## PA14_27360 (Putative enoyl-CoA hydratase), Pseudomonas aeruginosa

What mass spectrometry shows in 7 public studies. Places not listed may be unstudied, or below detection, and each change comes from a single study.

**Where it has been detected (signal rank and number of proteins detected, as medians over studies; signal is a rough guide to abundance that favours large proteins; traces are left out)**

- cultured cells  rank 1400 of 2600 (6 studies, 710 to 1600)

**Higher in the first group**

- 24 h carbon starvation (after nitrogen starvation) vs 48 h nitrogen starvation — Pseudomonas aeruginosa UCBPP-PA14 cells in MOPS minimal medium — 1.5× (n=4)

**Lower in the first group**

- nutrient-replete growth vs 48 h nitrogen starvation — Pseudomonas aeruginosa UCBPP-PA14 cells in MOPS minimal medium — 2× (n=4)
- 3 h vs 1 h of growth — Pseudomonas aeruginosa PA14 liquid cultures — 2× (n=4)